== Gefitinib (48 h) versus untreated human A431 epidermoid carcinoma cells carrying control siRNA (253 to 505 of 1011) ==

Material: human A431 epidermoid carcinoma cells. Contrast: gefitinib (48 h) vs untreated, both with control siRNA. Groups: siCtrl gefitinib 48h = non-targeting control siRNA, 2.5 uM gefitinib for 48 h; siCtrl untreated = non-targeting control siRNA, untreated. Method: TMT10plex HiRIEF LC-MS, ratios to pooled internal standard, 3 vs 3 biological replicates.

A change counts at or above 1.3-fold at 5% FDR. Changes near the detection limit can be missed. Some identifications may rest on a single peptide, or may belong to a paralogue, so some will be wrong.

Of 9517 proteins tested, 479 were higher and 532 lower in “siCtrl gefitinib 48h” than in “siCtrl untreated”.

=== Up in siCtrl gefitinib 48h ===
- TM7SF2 transmembrane 7 superfamily member 2 [ENSP00000435972.1] | 1.5x, 3/3 agree
- SAMD9L Sterile alpha motif domain-containing protein 9-like [Q8IVG5] | 1.5x, 3/3 agree
- BDH2 Dehydrogenase/reductase SDR family member 6 [Q9BUT1] | 1.5x, 3/3 agree
- VASN Vasorin [Q6EMK4] | 1.5x, 3/3 agree
- TRAPPC6A Trafficking protein particle complex subunit 6A [O75865] | 1.5x, 3/3 agree
- FSTL1 Follistatin-related protein 1 [Q12841] | 1.5x, 3/3 agree
- THBS1 Thrombospondin-1 [P07996] | 1.5x, 3/3 agree
- P2RX4 purinergic receptor P2X 4 [ENSP00000438131.2] | 1.5x, 3/3 agree
- RIN2 Ras and Rab interactor 2 [Q8WYP3] | 1.5x, 3/3 agree
- H6PD GDH/6PGL endoplasmic bifunctional protein [O95479] | 1.5x, 3/3 agree
- GLS Glutaminase kidney isoform, mitochondrial [O94925] | 1.5x, 3/3 agree
- TIAL1 Nucleolysin TIAR [Q01085] | 1.5x, 3/3 agree
- TACSTD2 Tumor-associated calcium signal transducer 2 [P09758] | 1.5x, 3/3 agree
- STAT3 Signal transducer and activator of transcription 3 [P40763] | 1.5x, 3/3 agree
- PHYH phytanoyl-CoA 2-hydroxylase [ENSP00000380126.3] | 1.5x, 3/3 agree
- PLIN3 Perilipin-3 [O60664] | 1.5x, 3/3 agree
- EPHA4 EPH receptor A4 [ENSP00000386276.1] | 1.5x, 3/3 agree
- HSPB8 Heat shock protein beta-8 [Q9UJY1] | 1.5x, 3/3 agree
- GNAO1 Guanine nucleotide-binding protein G(o) subunit alpha [P09471] | 1.5x, 3/3 agree
- C11orf52 chromosome 11 open reading frame 52 [ENSP00000436268.1] | 1.5x, 3/3 agree
- SAP30L Histone deacetylase complex subunit SAP30L [Q9HAJ7] | 1.5x, 3/3 agree
- SNCG Gamma-synuclein [O76070] | 1.5x, 3/3 agree
- ADGRF1 Adhesion G-protein coupled receptor F1 [Q5T601] | 1.5x, 3/3 agree
- HBP1 HMG box-containing protein 1 [O60381] | 1.5x, 3/3 agree
- PGPEP1 Pyroglutamyl-peptidase 1 [Q9NXJ5] | 1.5x, 3/3 agree
- GTF2I General transcription factor II-I [P78347] | 1.5x, 3/3 agree
- IFI27L2 interferon alpha inducible protein 27 like 2 [ENSP00000451717.1] | 1.5x, 3/3 agree
- TCP11L2 T-complex protein 11-like protein 2 [Q8N4U5] | 1.5x, 3/3 agree
- SSH3 Protein phosphatase Slingshot homolog 3 [Q8TE77] | 1.5x, 3/3 agree
- SOX11 Transcription factor SOX-11 [P35716] | 1.5x, 3/3 agree
- PPL periplakin [ENSP00000465640.1] | 1.5x, 3/3 agree
- ITGAV Integrin alpha-V [P06756] | 1.5x, 3/3 agree
- GALNS N-acetylgalactosamine-6-sulfatase [P34059] | 1.5x, 3/3 agree
- NEU1 Sialidase-1 [Q99519] | 1.5x, 3/3 agree
- RND3 Rho-related GTP-binding protein RhoE [P61587] | 1.5x, 3/3 agree
- HLA-F HLA class I histocompatibility antigen, alpha chain F [P30511] | 1.5x, 3/3 agree
- KLC4 Kinesin light chain 4 [Q9NSK0] | 1.5x, 3/3 agree
- JMJD7 jumonji domain containing 7 [ENSP00000384174.1] | 1.5x, 3/3 agree
- C11orf54 chromosome 11 open reading frame 54 [ENSP00000477694.1] | 1.5x, 3/3 agree
- TMEM135 Transmembrane protein 135 [Q86UB9] | 1.5x, 3/3 agree
- TRPM4 Transient receptor potential cation channel subfamily M member 4 [Q8TD43] | 1.5x, 3/3 agree
- MYH14 Myosin-14 [Q7Z406] | 1.5x, 3/3 agree
- ACBD7 Acyl-CoA-binding domain-containing protein 7 [Q8N6N7] | 1.5x, 3/3 agree
- SCPEP1 Retinoid-inducible serine carboxypeptidase [Q9HB40] | 1.5x, 3/3 agree
- REPS2 RalBP1-associated Eps domain-containing protein 2 [Q8NFH8] | 1.5x, 3/3 agree
- SLC44A2 Choline transporter-like protein 2 [Q8IWA5] | 1.5x, 3/3 agree
- CTSA Lysosomal protective protein [P10619] | 1.5x, 3/3 agree
- EPB41L1 erythrocyte membrane protein band 4.1 like 1 [ENSP00000363052.1] | 1.5x, 3/3 agree
- ANXA8L1 Annexin A8-like protein 1 [Q5VT79] | 1.5x, 3/3 agree
- CRELD1 Protein disulfide isomerase CRELD1 [Q96HD1] | 1.5x, 3/3 agree
- ABLIM2 Actin-binding LIM protein 2 [Q6H8Q1] | 1.5x, 3/3 agree
- ADD3 Gamma-adducin [Q9UEY8] | 1.5x, 3/3 agree
- KRT36 Keratin, type I cuticular Ha6 [O76013] | 1.5x, 3/3 agree
- IDH1 Isocitrate dehydrogenase [NADP] cytoplasmic [O75874] | 1.5x, 3/3 agree
- MVP Major vault protein [Q14764] | 1.5x, 3/3 agree
- RBL2 Retinoblastoma-like protein 2 [Q08999] | 1.5x, 3/3 agree
- CTSH cathepsin H [ENSP00000483303.1] | 1.5x, 3/3 agree
- YPEL3 Protein yippee-like 3 [P61236] | 1.5x, 3/3 agree
- SRGAP3 SLIT-ROBO Rho GTPase-activating protein 3 [O43295] | 1.5x, 3/3 agree
- ZSCAN5A zinc finger and SCAN domain containing 5A [ENSP00000468008.1] | 1.5x, 3/3 agree
- PHYKPL 5-phosphohydroxy-L-lysine phospho-lyase [Q8IUZ5] | 1.5x, 3/3 agree
- TBC1D8B TBC1 domain family member 8B [ENSP00000276175.3] | 1.5x, 3/3 agree
- SOS2 Son of sevenless homolog 2 [Q07890] | 1.5x, 3/3 agree
- SIAE Sialate O-acetylesterase [Q9HAT2] | 1.5x, 3/3 agree
- TNS3 Tensin-3 [Q68CZ2] | 1.5x, 3/3 agree
- GSN Gelsolin [P06396] | 1.5x, 3/3 agree
- LAMA5 Laminin subunit alpha-5 [O15230] | 1.5x, 3/3 agree
- PLEKHA7 pleckstrin homology domain containing A7 [ENSP00000435389.1] | 1.5x, 3/3 agree
- KLHL36 Kelch-like protein 36 [Q8N4N3] | 1.5x, 3/3 agree
- STAT2 Signal transducer and activator of transcription 2 [P52630] | 1.5x, 3/3 agree
- GBP4 Guanylate-binding protein 4 [Q96PP9] | 1.5x, 3/3 agree
- ASAP3 Arf-GAP with SH3 domain, ANK repeat and PH domain-containing protein 3 [Q8TDY4] | 1.5x, 3/3 agree
- TNFSF13 TNF superfamily member 13 [ENSP00000464998.1] | 1.5x, 3/3 agree
- SLC27A1 Long-chain fatty acid transport protein 1 [Q6PCB7] | 1.5x, 3/3 agree
- FGD3 FYVE, RhoGEF and PH domain-containing protein 3 [Q5JSP0] | 1.4x, 3/3 agree
- ECH1 Delta(3,5)-Delta(2,4)-dienoyl-CoA isomerase, mitochondrial [Q13011] | 1.4x, 3/3 agree
- ERBB3 Receptor tyrosine-protein kinase erbB-3 [P21860] | 1.4x, 3/3 agree
- SMPDL3B Acid sphingomyelinase-like phosphodiesterase 3b [Q92485] | 1.4x, 3/3 agree
- CEP68 Centrosomal protein of 68 kDa [Q76N32] | 1.4x, 3/3 agree
- SLC17A5 Sialin [Q9NRA2] | 1.4x, 3/3 agree
- RHOBTB3 Rho-related BTB domain-containing protein 3 [O94955] | 1.4x, 3/3 agree
- C16orf70 chromosome 16 open reading frame 70 [ENSP00000456688.2] | 1.4x, 3/3 agree
- LSS Lanosterol synthase [P48449] | 1.4x, 3/3 agree
- GSTK1 Glutathione S-transferase kappa 1 [Q9Y2Q3] | 1.4x, 3/3 agree
- SLC29A3 Equilibrative nucleoside transporter 3 [Q9BZD2] | 1.4x, 3/3 agree
- RNF213 ring finger protein 213 [ENSP00000464087.1] | 1.4x, 3/3 agree
- ERBIN Erbin [Q96RT1] | 1.4x, 3/3 agree
- TMEM268 Transmembrane protein 268 [Q5VZI3] | 1.4x, 3/3 agree
- IL17RC interleukin 17 receptor C [ENSP00000414609.1] | 1.4x, 3/3 agree
- ANXA8 Annexin A8 [P13928] | 1.4x, 3/3 agree
- SCARB2 scavenger receptor class B member 2 [ENSP00000492831.1] | 1.4x, 3/3 agree
- ALPK1 Alpha-protein kinase 1 [Q96QP1] | 1.4x, 3/3 agree
- EHHADH Peroxisomal bifunctional enzyme [Q08426] | 1.4x, 3/3 agree
- MTURN maturin, neural progenitor differentiation regulator homolog [ENSP00000415658.1] | 1.4x, 3/3 agree
- BTN3A1 Butyrophilin subfamily 3 member A1 [O00481] | 1.4x, 3/3 agree
- HDAC5 Histone deacetylase 5 [Q9UQL6] | 1.4x, 3/3 agree
- SAT2 spermidine/spermine N1-acetyltransferase family member 2 [ENSP00000458385.1] | 1.4x, 3/3 agree
- NUDT14 Uridine diphosphate glucose pyrophosphatase NUDT14 [O95848] | 1.4x, 3/3 agree
- SMIM14 Small integral membrane protein 14 [Q96QK8] | 1.4x, 3/3 agree
- WNT10A Protein Wnt-10a [Q9GZT5] | 1.4x, 3/3 agree
- REEP6 Receptor expression-enhancing protein 6 [Q96HR9] | 1.4x, 3/3 agree
- RBBP8NL RBBP8 N-terminal-like protein [Q8NC74] | 1.4x, 3/3 agree
- LHPP Phospholysine phosphohistidine inorganic pyrophosphate phosphatase [Q9H008] | 1.4x, 3/3 agree
- TAPBP Tapasin [O15533] | 1.4x, 3/3 agree
- PTPN4 Tyrosine-protein phosphatase non-receptor type 4 [P29074] | 1.4x, 3/3 agree
- NAT1 Arylamine N-acetyltransferase 1 [P18440] | 1.4x, 3/3 agree
- SCD Stearoyl-CoA desaturase [O00767] | 1.4x, 3/3 agree
- CDA Cytidine deaminase [P32320] | 1.4x, 3/3 agree
- TMCO3 Transmembrane and coiled-coil domain-containing protein 3 [Q6UWJ1] | 1.4x, 3/3 agree
- ALDH6A1 Methylmalonate-semialdehyde/malonate-semialdehyde dehydrogenase [acylating], mitochondrial [Q02252] | 1.4x, 3/3 agree
- CSAD Cysteine sulfinic acid decarboxylase [Q9Y600] | 1.4x, 3/3 agree
- HEXA hexosaminidase subunit alpha [ENSP00000456489.1] | 1.4x, 3/3 agree
- OAZ2 Ornithine decarboxylase antizyme 2 [O95190] | 1.4x, 3/3 agree
- TSPAN15 Tetraspanin-15 [O95858] | 1.4x, 3/3 agree
- RRAGB Ras-related GTP-binding protein B [Q5VZM2] | 1.4x, 3/3 agree
- PSMB10 Proteasome subunit beta type-10 [P40306] | 1.4x, 3/3 agree
- ACP2 acid phosphatase 2, lysosomal [ENSP00000436658.1] | 1.4x, 3/3 agree
- PYCARD Apoptosis-associated speck-like protein containing a CARD [Q9ULZ3] | 1.4x, 3/3 agree
- SCD5 Stearoyl-CoA desaturase 5 [Q86SK9] | 1.4x, 3/3 agree
- CDKN2C Cyclin-dependent kinase 4 inhibitor C [P42773] | 1.4x, 3/3 agree
- TMOD1 Tropomodulin-1 [P28289] | 1.4x, 3/3 agree
- PDZK1 Na(+)/H(+) exchange regulatory cofactor NHE-RF3 [Q5T2W1] | 1.4x, 3/3 agree
- CYTH3 Cytohesin-3 [O43739] | 1.4x, 3/3 agree
- ALDOC Fructose-bisphosphate aldolase C [P09972] | 1.4x, 3/3 agree
- BTD Biotinidase [P43251] | 1.4x, 3/3 agree
- SEMA3C Semaphorin-3C [Q99985] | 1.4x, 3/3 agree

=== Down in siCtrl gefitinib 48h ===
- KPNA2 Importin subunit alpha-1 [P52292] | 1.6x, 3/3 agree
- CTNNAL1 Alpha-catulin [Q9UBT7] | 1.6x, 3/3 agree
- SMTN Smoothelin [P53814] | 1.6x, 3/3 agree
- TOP2A DNA topoisomerase 2-alpha [P11388] | 1.6x, 3/3 agree
- CDC123 Translation initiation factor eIF2 assembly protein [O75794] | 1.6x, 3/3 agree
- ECD Protein ecdysoneless homolog [O95905] | 1.6x, 3/3 agree
- EXO1 Exonuclease 1 [Q9UQ84] | 1.6x, 3/3 agree
- DDX21 Nucleolar RNA helicase 2 [Q9NR30] | 1.6x, 3/3 agree
- SPAG5 Sperm-associated antigen 5 [Q96R06] | 1.6x, 3/3 agree
- DCLRE1B DNA cross-link repair 1B [ENSP00000358576.3] | 1.6x, 3/3 agree
- IFRD1 Interferon-related developmental regulator 1 [O00458] | 1.6x, 3/3 agree
- BRIP1 Fanconi anemia group J protein [Q9BX63] | 1.6x, 3/3 agree
- METAP2 methionyl aminopeptidase 2 [ENSP00000450063.1] | 1.6x, 3/3 agree
- NAF1 H/ACA ribonucleoprotein complex non-core subunit NAF1 [Q96HR8] | 1.6x, 3/3 agree
- UCK2 Uridine-cytidine kinase 2 [Q9BZX2] | 1.6x, 3/3 agree
- FGF2 Fibroblast growth factor 2 [P09038] | 1.6x, 3/3 agree
- USP1 Ubiquitin carboxyl-terminal hydrolase 1 [O94782] | 1.6x, 3/3 agree
- CKLF Chemokine-like factor [Q9UBR5] | 1.6x, 3/3 agree
- SINHCAF SIN3-HDAC complex-associated factor [Q9NP50] | 1.6x, 3/3 agree
- ZNF277 Zinc finger protein 277 [Q9NRM2] | 1.6x, 3/3 agree
- POLR3G RNA polymerase III subunit G [ENSP00000422892.1] | 1.6x, 3/3 agree
- RBL1 Retinoblastoma-like protein 1 [P28749] | 1.6x, 3/3 agree
- SERPINB7 Serpin B7 [O75635] | 1.6x, 3/3 agree
- SASS6 Spindle assembly abnormal protein 6 homolog [Q6UVJ0] | 1.6x, 3/3 agree
- CENPM Centromere protein M [Q9NSP4] | 1.6x, 3/3 agree
- MYBL2 Myb-related protein B [P10244] | 1.6x, 3/3 agree
- ARHGAP11A Rho GTPase-activating protein 11A [Q6P4F7] | 1.6x, 3/3 agree
- TIMP3 Metalloproteinase inhibitor 3 [P35625] | 1.6x, 3/3 agree
- KIF18A Kinesin-like protein KIF18A [Q8NI77] | 1.6x, 3/3 agree
- NUSAP1 Nucleolar and spindle-associated protein 1 [Q9BXS6] | 1.6x, 3/3 agree
- KIF22 Kinesin-like protein KIF22 [Q14807] | 1.6x, 3/3 agree
- TNFRSF10A TNF receptor superfamily member 10a [ENSP00000480778.1] | 1.6x, 3/3 agree
- ING5 inhibitor of growth family member 5 [ENSP00000416878.1] | 1.6x, 3/3 agree
- SLC19A1 Reduced folate transporter [P41440] | 1.6x, 3/3 agree
- TIMELESS Protein timeless homolog [Q9UNS1] | 1.6x, 3/3 agree
- PLK1 Serine/threonine-protein kinase PLK1 [P53350] | 1.6x, 3/3 agree
- ANO1 Anoctamin-1 [Q5XXA6] | 1.6x, 3/3 agree
- ZNF121 Zinc finger protein 121 [P58317] | 1.6x, 3/3 agree
- CKAP2L Cytoskeleton-associated protein 2-like [Q8IYA6] | 1.6x, 3/3 agree
- SKA2 Spindle and kinetochore-associated protein 2 [Q8WVK7] | 1.6x, 3/3 agree
- FAM83A Protein FAM83A [Q86UY5] | 1.6x, 3/3 agree
- FBXO5 F-box only protein 5 [Q9UKT4] | 1.6x, 3/3 agree
- PALB2 Partner and localizer of BRCA2 [Q86YC2] | 1.6x, 3/3 agree
- RIF1 Telomere-associated protein RIF1 [Q5UIP0] | 1.5x, 3/3 agree
- CDC45 Cell division control protein 45 homolog [O75419] | 1.5x, 3/3 agree
- CCNA2 Cyclin-A2 [P20248] | 1.5x, 3/3 agree
- TTK Dual specificity protein kinase TTK [P33981] | 1.5x, 3/3 agree
- MAMLD1 Mastermind-like domain-containing protein 1 [Q13495] | 1.5x, 3/3 agree
- XRCC3 DNA repair protein XRCC3 [O43542] | 1.5x, 3/3 agree
- ATAD5 ATPase family AAA domain-containing protein 5 [Q96QE3] | 1.5x, 3/3 agree
- PBK Lymphokine-activated killer T-cell-originated protein kinase [Q96KB5] | 1.5x, 3/3 agree
- CENPE Centromere-associated protein E [Q02224] | 1.5x, 3/3 agree
- BLM RecQ-like DNA helicase BLM [P54132] | 1.5x, 3/3 agree
- GABARAPL2 Gamma-aminobutyric acid receptor-associated protein-like 2 [P60520] | 1.5x, 3/3 agree
- NCAPG2 Condensin-2 complex subunit G2 [Q86XI2] | 1.5x, 3/3 agree
- TNS4 Tensin-4 [Q8IZW8] | 1.5x, 3/3 agree
- RGS14 Regulator of G-protein signaling 14 [O43566] | 1.5x, 3/3 agree
- FLVCR1 Choline/ethanolamine transporter FLVCR1 [Q9Y5Y0] | 1.5x, 3/3 agree
- MROH6 Maestro heat-like repeat-containing protein family member 6 [A6NGR9] | 1.5x, 3/3 agree
- CENPK centromere protein K [ENSP00000421034.1] | 1.5x, 3/3 agree
- RACGAP1 Rac GTPase-activating protein 1 [Q9H0H5] | 1.5x, 3/3 agree
- MCM8 DNA helicase MCM8 [Q9UJA3] | 1.5x, 3/3 agree
- SLCO4A1 solute carrier organic anion transporter family member 4A1 [ENSP00000434245.1] | 1.5x, 3/3 agree
- L3MBTL2 Lethal(3)malignant brain tumor-like protein 2 [Q969R5] | 1.5x, 3/3 agree
- HROB Homologous recombination OB-fold protein [Q8N3J3] | 1.5x, 3/3 agree
- DHFR Dihydrofolate reductase [P00374] | 1.5x, 3/3 agree
- FBLN5 Fibulin-5 [Q9UBX5] | 1.5x, 3/3 agree
- FANCC Fanconi anemia complementation group C [ENSP00000479931.1] | 1.5x, 3/3 agree
- ZWINT Outer kinetochore KNL1 complex subunit ZWINT [O95229] | 1.5x, 3/3 agree
- ELOVL6 ELOVL fatty acid elongase 6 [ENSP00000425488.1] | 1.5x, 3/3 agree
- ZNHIT3 Zinc finger HIT domain-containing protein 3 [Q15649] | 1.5x, 3/3 agree
- CPAP Centrosomal P4.1-associated protein [Q9HC77] | 1.5x, 3/3 agree
- DCLRE1A DNA cross-link repair 1A protein [Q6PJP8] | 1.5x, 3/3 agree
- FAM234B Protein FAM234B [A2RU67] | 1.5x, 3/3 agree
- CD274 Programmed cell death 1 ligand 1 [Q9NZQ7] | 1.5x, 3/3 agree
- RBBP8 DNA endonuclease RBBP8 [Q99708] | 1.5x, 3/3 agree
- DMAC1 Distal membrane-arm assembly complex protein 1 [Q96GE9] | 1.5x, 3/3 agree
- TACC3 Transforming acidic coiled-coil-containing protein 3 [Q9Y6A5] | 1.5x, 3/3 agree
- DIAPH3 Protein diaphanous homolog 3 [Q9NSV4] | 1.5x, 3/3 agree
- TCF19 Transcription factor 19 [Q9Y242] | 1.5x, 3/3 agree
- NPM1 nucleophosmin 1 [ENSP00000429485.1] | 1.5x, 3/3 agree
- RASSF1 Ras association domain-containing protein 1 [Q9NS23] | 1.5x, 3/3 agree
- CDC25B M-phase inducer phosphatase 2 [P30305] | 1.5x, 3/3 agree
- AURKA Aurora kinase A [O14965] | 1.5x, 3/3 agree
- MIS18BP1 Mis18-binding protein 1 [Q6P0N0] | 1.5x, 3/3 agree
- STK17A Serine/threonine-protein kinase 17A [Q9UEE5] | 1.5x, 3/3 agree
- SKP2 S-phase kinase-associated protein 2 [Q13309] | 1.5x, 3/3 agree
- JUNB Transcription factor JunB [P17275] | 1.5x, 3/3 agree
- BORA Protein aurora borealis [Q6PGQ7] | 1.5x, 3/3 agree
- DEPDC7 DEP domain-containing protein 7 [Q96QD5] | 1.5x, 3/3 agree
- ESPL1 Separin [Q14674] | 1.5x, 3/3 agree
- ERVMER34-1 Endogenous retroviral envelope protein HEMO [Q9H9K5] | 1.5x, 3/3 agree
- CRCP DNA-directed RNA polymerase III subunit RPC9 [O75575] | 1.5x, 3/3 agree
- ACP7 acid phosphatase 7, tartrate resistant (putative) [ENSP00000470089.1] | 1.5x, 3/3 agree
- FANCI Fanconi anemia group I protein [Q9NVI1] | 1.5x, 3/3 agree
- SOX9 Transcription factor SOX-9 [P48436] | 1.5x, 3/3 agree
- FIRRM FIGNL1-interacting regulator of recombination and mitosis [Q9NSG2] | 1.5x, 3/3 agree
- CENPH Centromere protein H [Q9H3R5] | 1.5x, 3/3 agree
- PSRC1 proline and serine rich coiled-coil 1 [ENSP00000413186.2] | 1.5x, 3/3 agree
- TEX30 testis expressed 30 [ENSP00000365187.1] | 1.5x, 3/3 agree
- KIF18B Kinesin-like protein KIF18B [Q86Y91] | 1.5x, 3/3 agree
- AMIGO2 Amphoterin-induced protein 2 [Q86SJ2] | 1.5x, 3/3 agree
- HK2 Hexokinase-2 [P52789] | 1.5x, 3/3 agree
- BARD1 BRCA1-associated RING domain protein 1 [Q99728] | 1.5x, 3/3 agree
- NBPF26 NBPF member 26 [ENSP00000482516.1] | 1.5x, 3/3 agree
- MARCH7 membrane associated ring-CH-type finger 7 [ENSP00000442992.1] | 1.5x, 3/3 agree
- LARP4 La-related protein 4 [Q71RC2] | 1.5x, 3/3 agree
- RRP15 RRP15-like protein [Q9Y3B9] | 1.5x, 3/3 agree
- SLC11A2 solute carrier family 11 member 2 [ENSP00000446914.1] | 1.5x, 3/3 agree
- CWC25 Pre-mRNA-splicing factor CWC25 homolog [Q9NXE8] | 1.5x, 3/3 agree
- QSOX2 Sulfhydryl oxidase 2 [Q6ZRP7] | 1.5x, 3/3 agree
- METAP2 Methionine aminopeptidase 2 [P50579] | 1.5x, 3/3 agree
- JUN Transcription factor Jun [P05412] | 1.5x, 3/3 agree
- CHAF1A Chromatin assembly factor 1 subunit A [Q13111] | 1.5x, 3/3 agree
- CEP55 Centrosomal protein of 55 kDa [Q53EZ4] | 1.5x, 3/3 agree
- MAP1LC3B microtubule associated protein 1 light chain 3 beta [ENSP00000457225.1] | 1.5x, 3/3 agree
- RFWD3 E3 ubiquitin-protein ligase RFWD3 [Q6PCD5] | 1.5x, 3/3 agree
- WRAP73 WD repeat containing, antisense to TP73 [ENSP00000367573.3] | 1.5x, 3/3 agree
- KIFC1 Kinesin-like protein KIFC1 [Q9BW19] | 1.5x, 3/3 agree
- FANCL Fanconi anemia complementation group L [ENSP00000386097.3] | 1.5x, 3/3 agree
- SLC37A2 Glucose-6-phosphate exchanger SLC37A2 [Q8TED4] | 1.5x, 3/3 agree
- RASEF Ras and EF-hand domain-containing protein [Q8IZ41] | 1.5x, 3/3 agree
- DDX11 ATP-dependent DNA helicase DDX11 [Q96FC9] | 1.5x, 3/3 agree
- EDRF1 Erythroid differentiation-related factor 1 [Q3B7T1] | 1.5x, 3/3 agree
- MLLT11 Protein AF1q [Q13015] | 1.5x, 3/3 agree
- GPATCH4 G-patch domain containing 4 [ENSP00000357215.4] | 1.5x, 3/3 agree
- SLC38A1 Sodium-coupled neutral amino acid symporter 1 [Q9H2H9] | 1.5x, 3/3 agree